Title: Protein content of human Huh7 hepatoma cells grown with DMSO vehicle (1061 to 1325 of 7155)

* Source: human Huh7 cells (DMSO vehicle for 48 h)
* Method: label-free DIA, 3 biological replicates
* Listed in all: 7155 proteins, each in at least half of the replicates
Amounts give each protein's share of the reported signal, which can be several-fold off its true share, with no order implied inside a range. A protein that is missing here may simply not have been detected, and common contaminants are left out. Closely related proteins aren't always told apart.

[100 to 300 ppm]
Symbol	Protein name
ABCF1	ATP-binding cassette sub-family F member 1
ABR	Active breakpoint cluster region-related protein
ACADSB	Short/branched chain specific acyl-CoA dehydrogenase, mitochondrial
ACOT13	Acyl-coenzyme A thioesterase 13
ACTL6A	Actin-like protein 6A
ADNP	Activity-dependent neuroprotector homeobox protein
ADRM1	Proteasomal ubiquitin receptor ADRM1
AGK	Acylglycerol kinase, mitochondrial
AIFM1	Apoptosis-inducing factor 1, mitochondrial
AK1	Adenylate kinase isoenzyme 1
AP2A1	AP-2 complex subunit alpha-1
AP2M1	AP-2 complex subunit mu
APEH	Acylamino-acid-releasing enzyme
APMAP	Adipocyte plasma membrane-associated protein
ARF5	ADP-ribosylation factor 5
ARF6	ADP-ribosylation factor 6
ARHGAP18	Rho GTPase-activating protein 18
ARHGEF2	Rho guanine nucleotide exchange factor 2
ARL6IP4	ADP-ribosylation factor-like protein 6-interacting protein 4
ARL8B	ADP-ribosylation factor-like protein 8B
ASH2L	Set1/Ash2 histone methyltransferase complex subunit ASH2
ATAD1	Outer mitochondrial transmembrane helix translocase
ATP5F1E	ATP synthase F(1) complex subunit epsilon, mitochondrial
ATP5MF	ATP synthase F(0) complex subunit f, mitochondrial
ATP6V1A	V-type proton ATPase catalytic subunit A
ATXN2L	Ataxin-2-like protein
BTF3	Transcription factor BTF3
BUB1	Mitotic checkpoint serine/threonine-protein kinase BUB1
CAB39	Calcium-binding protein 39
CARHSP1	Calcium-regulated heat-stable protein 1
CBX5	Chromobox protein homolog 5
CCDC47	PAT complex subunit CCDC47
CD151	CD151 antigen
CDCP1	CUB domain-containing protein 1
CDV3	Protein CDV3 homolog
CFL2	Cofilin-2
CHCHD3	MICOS complex subunit MIC19
CIAPIN1	Anamorsin
CISD1	CDGSH iron-sulfur domain-containing protein 1
CLIC4	Chloride intracellular channel protein 4
CLNS1A	Methylosome subunit pICln
CNN3	Calponin-3
CNOT7	CCR4-NOT transcription complex subunit 7
CNP	2',3'-cyclic-nucleotide 3'-phosphodiesterase
COL22A1	Collagen alpha-1(XXII) chain
COPG1	Coatomer subunit gamma-1
CORO1C	Coronin-1C
COX17	Cytochrome c oxidase copper chaperone
COX20	Cytochrome c oxidase assembly protein COX20, mitochondrial
CSDE1	Cold shock domain-containing protein E1
CSTF3	Cleavage stimulation factor subunit 3
CTNNB1	Catenin beta-1
CTNND1	Catenin delta-1
CTPS1	CTP synthase 1
CTSA	Lysosomal protective protein
CYRIB	CYFIP-related Rac1 interactor B
DBI	Acyl-CoA-binding protein
DCTN2	Dynactin subunit 2
DCTPP1	dCTP pyrophosphatase 1
DDX19B	ATP-dependent RNA helicase DDX19B
DDX46	Probable ATP-dependent RNA helicase DDX46
DDX6	Probable ATP-dependent RNA helicase DDX6
DHCR7	7-dehydrocholesterol reductase
DHFR	Dihydrofolate reductase
DHX30	ATP-dependent RNA helicase DHX30
DNAJA2	DnaJ homolog subfamily A member 2
DNAJB11	DnaJ homolog subfamily B member 11
DNAJC3	DnaJ homolog subfamily C member 3
DNM2	Dynamin-2
DPM1	Dolichol-phosphate mannosyltransferase subunit 1
DPY30	Protein dpy-30 homolog
EDC4	Enhancer of mRNA-decapping protein 4
EHMT1	Histone-lysine N-methyltransferase EHMT1
EIF1AX	Eukaryotic translation initiation factor 1A, X-chromosomal
EIF4A2	Eukaryotic initiation factor 4A-II
EIF4G2	Eukaryotic translation initiation factor 4 gamma 2
ELAC2	Zinc phosphodiesterase ELAC protein 2
EMC1	ER membrane protein complex subunit 1
EPHA2	Ephrin type-A receptor 2
EPHX1	Epoxide hydrolase 1
ERLIN1	Erlin-1
ERO1A	ERO1-like protein alpha
ERP44	Endoplasmic reticulum resident protein 44
ESYT1	Extended synaptotagmin-1
ETF1	Eukaryotic peptide chain release factor subunit 1
FAM98B	Protein FAM98B
FARSB	Phenylalanine--tRNA ligase beta subunit
FAT1	Protocadherin Fat 1
FLII	Protein flightless-1 homolog
FTSJ3	pre-rRNA 2'-O-ribose RNA methyltransferase FTSJ3
GAA	Lysosomal alpha-glucosidase
GADD45GIP1	Large ribosomal subunit protein mL64
GALE	UDP-glucose 4-epimerase
GAMT	Guanidinoacetate N-methyltransferase
GARS1	Glycine--tRNA ligase
GET4	Golgi to ER traffic protein 4 homolog
GLOD4	Glyoxalase domain-containing protein 4
GLS	Glutaminase kidney isoform, mitochondrial
GNB1	Guanine nucleotide-binding protein G(I)/G(S)/G(T) subunit beta-1
GNG12	Guanine nucleotide-binding protein G(I)/G(S)/G(O) subunit gamma-12
GNG5	Guanine nucleotide-binding protein G(I)/G(S)/G(O) subunit gamma-5
GPRC5A	Retinoic acid-induced protein 3
GRB2	Growth factor receptor-bound protein 2
GRHPR	Glyoxylate reductase/hydroxypyruvate reductase
GSTK1	Glutathione S-transferase kappa 1
GTPBP4	GTP-binding protein 4
H1-10	Histone H1.10
HAT1	Histone acetyltransferase type B catalytic subunit
HDGFL2	Hepatoma-derived growth factor-related protein 2
HDLBP	Vigilin
HEBP1	Heme-binding protein 1
HEXB	Beta-hexosaminidase subunit beta
HK1	Hexokinase-1
HPRT1	Hypoxanthine-guanine phosphoribosyltransferase
HRAS	GTPase HRas
IER3IP1	Immediate early response 3-interacting protein 1
IGF2R	Cation-independent mannose-6-phosphate receptor
IGFBP2	Insulin-like growth factor-binding protein 2
IMPA1	Inositol monophosphatase 1
IPO7	Importin-7
IPO9	Importin-9
ISG15	Ubiquitin-like protein ISG15
ISOC1	Isochorismatase domain-containing protein 1
ITGA3	Integrin alpha-3
ITPRID2	Protein ITPRID2
JPT2	Jupiter microtubule associated homolog 2
KPNA6	Importin subunit alpha-7
KRR1	KRR1 small subunit processome component homolog
LARS1	Leucine--tRNA ligase, cytoplasmic
LBR	Delta(14)-sterol reductase LBR
LETM1	Mitochondrial proton/calcium exchanger protein
LIN7C	Protein lin-7 homolog C
LLPH	Protein LLP homolog
LSM2	U6 snRNA-associated Sm-like protein LSm2
LSM8	U6 snRNA-associated Sm-like protein LSm8
LUC7L2	Putative RNA-binding protein Luc7-like 2
LYAR	Cell growth-regulating nucleolar protein
MACROH2A2	Core histone macro-H2A.2
MAD2L1	Mitotic spindle assembly checkpoint protein MAD2A
MAOB	Amine oxidase [flavin-containing] B
MAP2K2	Dual specificity mitogen-activated protein kinase kinase 2
MEF2D	Myocyte-specific enhancer factor 2D
METAP1	Methionine aminopeptidase 1
MIX23	Protein MIX23
MRPL15	Large ribosomal subunit protein uL15m
MRPS34	Small ribosomal subunit protein mS34
MRRF	Ribosome-recycling factor, mitochondrial
MRTO4	mRNA turnover protein 4 homolog
MT-ATP6	ATP synthase F(0) complex subunit a
MTA2	Metastasis-associated protein MTA2
MYADM	Myeloid-associated differentiation marker
NAP1L4	Nucleosome assembly protein 1-like 4
NDRG1	Protein NDRG1
NDUFB1	NADH dehydrogenase [ubiquinone] 1 beta subcomplex subunit 1
NDUFB10	NADH dehydrogenase [ubiquinone] 1 beta subcomplex subunit 10
NDUFB9	NADH dehydrogenase [ubiquinone] 1 beta subcomplex subunit 9
NDUFV2	NADH dehydrogenase [ubiquinone] flavoprotein 2, mitochondrial
NOC2L	Nucleolar complex protein 2 homolog
NOL9	Polynucleotide 5'-hydroxyl-kinase NOL9
NPLOC4	Nuclear protein localization protein 4 homolog
NPTN	Neuroplastin
NUCB2	Nucleobindin-2
NUCKS1	Nuclear ubiquitous casein and cyclin-dependent kinase substrate 1
NUMA1	Nuclear mitotic apparatus protein 1
NUP205	Nuclear pore complex protein Nup205
NUP210	Nuclear pore membrane glycoprotein 210
NUP50	Nuclear pore complex protein Nup50
NUP85	Nuclear pore complex protein Nup85
OAS3	2'-5'-oligoadenylate synthase 3
OGDH	2-oxoglutarate dehydrogenase complex component E1
PAFAH1B1	Platelet-activating factor acetylhydrolase IB subunit beta
PAFAH1B3	Platelet-activating factor acetylhydrolase IB subunit alpha1
PAK2	Serine/threonine-protein kinase PAK 2
PCMT1	Protein-L-isoaspartate(D-aspartate) O-methyltransferase
PDLIM7	PDZ and LIM domain protein 7
PDS5A	Sister chromatid cohesion protein PDS5 homolog A
PES1	Pescadillo homolog
PGLS	6-phosphogluconolactonase
PLOD1	Procollagen-lysine,2-oxoglutarate 5-dioxygenase 1
PLP2	Proteolipid protein 2
PMPCA	Mitochondrial-processing peptidase subunit alpha
PMPCB	Mitochondrial-processing peptidase subunit beta
PNP	Purine nucleoside phosphorylase
POP1	Ribonucleases P/MRP protein subunit POP1
PPIE	Peptidyl-prolyl cis-trans isomerase E
PPP6R2	Serine/threonine-protein phosphatase 6 regulatory subunit 2
PREP	Prolyl endopeptidase
PRKAR1A	cAMP-dependent protein kinase type I-alpha regulatory subunit
PSMC6	26S proteasome regulatory subunit 10B
PSMD4	26S proteasome non-ATPase regulatory subunit 4
PSPC1	Paraspeckle component 1
PWP2	Periodic tryptophan protein 2 homolog
PYCR2	Pyrroline-5-carboxylate reductase 2
PYGB	Glycogen phosphorylase, brain form
QSER1	Glutamine and serine-rich protein 1
R3HCC1	R3H and coiled-coil domain-containing protein 1
RAB14	Ras-related protein Rab-14
RAB5A	Ras-related protein Rab-5A
RABGGTB	Geranylgeranyl transferase type-2 subunit beta
RANBP2	E3 SUMO-protein ligase RanBP2
RBBP4	Histone-binding protein RBBP4
RFC4	Replication factor C subunit 4
RFC5	Replication factor C subunit 5
RNPS1	RNA-binding protein with serine-rich domain 1
ROCK2	Rho-associated protein kinase 2
RPF1	Ribosome production factor 1
RPL22L1	Ribosomal protein eL22-like
RPL29	Large ribosomal subunit protein eL29
RRAGC	Ras-related GTP-binding protein C
RRP1B	Ribosomal RNA processing protein 1 homolog B
RRS1	Ribosome biogenesis regulatory protein homolog
SAE1	SUMO-activating enzyme subunit 1
SAMM50	Sorting and assembly machinery component 50 homolog
SAR1A	Small COPII coat GTPase SAR1A
SARS1	Serine--tRNA ligase, cytoplasmic
SBDS	Ribosome maturation protein SBDS
SDHA	Succinate dehydrogenase [ubiquinone] flavoprotein subunit, mitochondrial
SEC31A	Protein transport protein Sec31A
SERPINB9	Serpin B9
SLC25A10	Mitochondrial dicarboxylate carrier
SLC25A11	Mitochondrial 2-oxoglutarate/malate carrier protein
SLC2A1	Solute carrier family 2, facilitated glucose transporter member 1
SMAP	Small acidic protein
SMC1A	Structural maintenance of chromosomes protein 1A
SNRNP40	U5 small nuclear ribonucleoprotein 40 kDa protein
SNRPB2	U2 small nuclear ribonucleoprotein B''
SNRPC	U1 small nuclear ribonucleoprotein C
SNX3	Sorting nexin-3
SNX6	Sorting nexin-6
SON	Protein SON
SORD	Sorbitol dehydrogenase
SPCS2	Signal peptidase complex subunit 2
SPINT1	Kunitz-type protease inhibitor 1
SRPRB	Signal recognition particle receptor subunit beta
SRRT	Serrate RNA effector molecule homolog
SSR4	Translocon-associated protein subunit delta
SUMO1	Small ubiquitin-related modifier 1
SUPT4H1	Transcription elongation factor SPT4
SUSD2	Sushi domain-containing protein 2
SYMPK	Symplekin
TBL3	Transducin beta-like protein 3
TCEA1	Transcription elongation factor A protein 1
TCOF1	Treacle protein
TGFBRAP1	Transforming growth factor-beta receptor-associated protein 1
TIMELESS	Protein timeless homolog
TLN1	Talin-1
TOMM70	Mitochondrial import receptor subunit TOM70
TP53BP1	TP53-binding protein 1
TWF2	Twinfilin-2
UBA2	SUMO-activating enzyme subunit 2
UBR4	E3 ubiquitin-protein ligase UBR4
UBTF	Nucleolar transcription factor 1
UCHL5	Ubiquitin carboxyl-terminal hydrolase isozyme L5
UFD1	Ubiquitin recognition factor in ER-associated degradation protein 1
UGDH	UDP-glucose 6-dehydrogenase
UQCRB	Cytochrome b-c1 complex subunit 7
USP14	Ubiquitin carboxyl-terminal hydrolase 14
VBP1	Prefoldin subunit 3
VPS29	Vacuolar protein sorting-associated protein 29
VPS39	Vam6/Vps39-like protein
VPS4B	Vacuolar protein sorting-associated protein 4B
WDR43	WD repeat-containing protein 43
WFS1	Wolframin
YME1L1	ATP-dependent zinc metalloprotease YME1L1
ZMPSTE24	CAAX prenyl protease 1 homolog